# Hydroxyphenylpyruvic acid

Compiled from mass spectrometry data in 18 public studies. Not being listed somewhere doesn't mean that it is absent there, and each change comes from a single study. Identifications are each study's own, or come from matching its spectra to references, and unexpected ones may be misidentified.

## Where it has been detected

blood serum (Mus musculus)	2 studies
cultured cells (Escherichia coli)	1 study
cultured cells (Haemophilus influenzae)	1 study
blood serum (Homo sapiens)	1 study
blood platelets (Homo sapiens)	1 study
xenograft tumor (Homo sapiens with Mus musculus)	1 study
urine (Homo sapiens)	1 study
feces (Homo sapiens)	1 study
MIA PaCa-2 cells (Homo sapiens)	1 study
A-498 cells (Homo sapiens)	1 study
UMRC-2 cells (Homo sapiens)	1 study
UMRC-6 cells (Homo sapiens)	1 study
stress erythroid progenitors (Mus musculus)	1 study
feces (Mus musculus)	1 study
hematopoietic stem and progenitor cells (Mus musculus)	1 study
infected red blood cells (Plasmodium falciparum with Homo sapiens)	1 study
cecal microbiota (microbial community)	1 study

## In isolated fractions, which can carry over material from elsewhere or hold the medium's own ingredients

cardiac fibroblasts, culture medium (Homo sapiens)	1 study

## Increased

high-cellulose purified diet vs low-fiber purified diet, both with anti-PD-1 — feces of female C57BL/6J mice bearing subcutaneous tumors — 1.9-fold (n=6)
high-cellulose purified diet with 1.9% inulin vs low-fiber purified diet, both with anti-PD-1 — feces of female C57BL/6J mice bearing subcutaneous tumors — 1.6-fold (n=6)

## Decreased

TgLC vs TgL mice after tamoxifen, both fed — serum of adult mice — 2.7-fold (n=4)
fasted vs fed in TgL mice after tamoxifen — serum of adult mice — 2.6-fold (n=4)
chronic 1% CCl4 vs olive oil control — feces of mice — 6.2-fold (n=6)
chronic 5% CCl4 vs olive oil control — feces of mice — 16-fold (n=6)
chronic 10% CCl4 vs olive oil control — feces of mice — 15-fold (n=6)
SLC1A1 knockout vs non-targeting control guide — human UMRC-6 clear cell renal carcinoma cells expressing CRISPR guides — 3.9-fold (n=3)